Title: Arabidopsis thaliana DIM – Delta(24)-sterol reductase

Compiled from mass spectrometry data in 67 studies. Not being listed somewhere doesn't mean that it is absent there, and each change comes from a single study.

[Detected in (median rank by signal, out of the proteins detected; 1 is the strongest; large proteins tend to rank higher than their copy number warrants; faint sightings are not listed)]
- root [rank 270 of 5700 (6 studies, 220 to 420)]
- embryo [rank 240 of 1900 (1 study)]
- seedling [rank 420 of 3900 (18 studies, middle half 270 to 650)]
- leaf epidermis [rank 480 of 3700 (1 study)]
- shoot [rank 520 of 4400 (5 studies, 300 to 860)]
- seed [rank 580 of 4400 (2 studies, 550 to 620)]
- leaf epidermis (Arabidopsis thaliana with Fusarium graminearum) [rank 570 of 3600 (1 study)]
- rosette [rank 530 of 2700 (4 studies, 300 to 720)]
- whole plant [rank 730 of 4600 (5 studies, 320 to 3800)]
- dry seed [rank 640 of 2800 (1 study)]
- seedling (Arabidopsis thaliana with Actinacidiphila bryophytorum) [rank 640 of 2400 (1 study)]
- leaf [rank 700 of 2600 (12 studies, middle half 600 to 1200)]
- seedling (Arabidopsis thaliana with Actinacidiphila cocklensis) [rank 690 of 2400 (1 study)]
- cell suspension culture [rank 1000 of 4800 (1 study)]
- cultured cells [rank 1000 of 3500 (3 studies, 380 to 1800)]
- mature pollen [rank 1400 of 3700 (1 study)]

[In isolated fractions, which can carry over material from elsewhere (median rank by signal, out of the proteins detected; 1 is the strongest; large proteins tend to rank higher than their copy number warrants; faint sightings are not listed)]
- leaf, Golgi apparatus [rank 15 of 730 (1 study)]
- root, plasma membrane [rank 57 of 4800 (1 study)]
- inflorescence, nuclei-enriched extract [rank 79 of 3200 (1 study)]
- leaf, membranes [rank 170 of 2000 (2 studies, 120 to 230)]
- hypocotyl, membranes [rank 160 of 910 (1 study)]
- seed, polysomes [rank 440 of 5300 (1 study)]
- chloroplasts [rank 620 of 3700 (1 study)]
- seed, monosomes [rank 1400 of 6300 (1 study)]

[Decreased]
- ciaf1-1 mutant vs wild type Col-0 — leaves of mature rosette of Arabidopsis thaliana — 1.3x (n=2)
- hypk-3 mutant vs wild type — leaves of Arabidopsis thaliana plants — 1.5x (n=3)
- Cvi-0 vs Col-0, imbibed seeds, polysomal fraction — seeds of Arabidopsis thaliana accession Cvi-0 vs seeds of Arabidopsis thaliana accession Col-0 — 1.8x (n=3)
- var1-1 mutant vs wild type, under cold stress at 12 °C — whole Arabidopsis thaliana plants — 3.9x (n=3)
- carbon starvation vs control with carbon, in atg8 nine-gene mutant — Arabidopsis thaliana plants — 1.6x (n=4)

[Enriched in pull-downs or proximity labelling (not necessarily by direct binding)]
- FUL-GFP pull-down vs control anti-GFP IP without FUL-GFP — anti-GFP immunoprecipitates from nuclei of inflorescence meristems of Arabidopsis thaliana 35S:AP1-GR ap1 cal plants — quantified only in IM FUL-GFP IP (n=2)
- FUL-GFP pull-down vs control anti-GFP IP without FUL-GFP — anti-GFP immunoprecipitates from nuclei of stage 12-16 pistils of Arabidopsis thaliana — quantified only in Pistil FUL-GFP IP (n=3)
- SWP73B-YFP pull-down vs YFP-only control — anti-GFP pull-downs from three-week-old Arabidopsis thaliana plants — 3.3x (n=6)
- SWP73A-YFP pull-down vs YFP-only control — anti-GFP pull-downs from three-week-old Arabidopsis thaliana plants — 3.9x (n=6)
- ERC1-TurboID pull-down vs TurboID alone — streptavidin pull-downs of biotinylated proteins from Arabidopsis thaliana seedlings expressing TurboID — 2.2x (n=3)

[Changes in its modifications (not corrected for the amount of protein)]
- K484 ubiquitination (K-ε-GG) (Q39085): dexamethasone (10 µM, 6 h, VND7 induction) vs mock, in VND7-VP16-GR line — 10-day-old Arabidopsis thaliana seedlings — quantified only in VND7 DEX (n=4)